## Sarcalumenin (SRL) in Sus scrofa

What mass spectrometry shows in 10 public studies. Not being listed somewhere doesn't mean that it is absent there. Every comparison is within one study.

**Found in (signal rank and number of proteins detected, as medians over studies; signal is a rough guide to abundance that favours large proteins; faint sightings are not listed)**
longissimus dorsi muscle — no. 57 of 5100 (1 study)
heart — no. 46 of 1400 (1 study)
heart left ventricle — no. 62 of 2400 (2 studies, 52 to 71)
heart — no. 73 of 2400 (1 study)
skeletal muscle — no. 67 of 1900 (2 studies)
vocal fold — no. 64 of 1600 (1 study)
fermented sausage (Sus scrofa with Lactococcus lactis) — no. 89 of 1900 (1 study)
skeletal muscle — no. 150 of 780 (1 study)
pituitary gland — no. 2800 of 6400 (1 study)

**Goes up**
longissimus dorsi muscle of large-body Lijiang pigs | 6 months vs 0 months old, large-body Lijiang pigs | 2.4-fold (n=3)
longissimus dorsi muscle of small-body Lijiang pigs | 6 months vs 0 months old, small-body Lijiang pigs | 1.9-fold (n=3)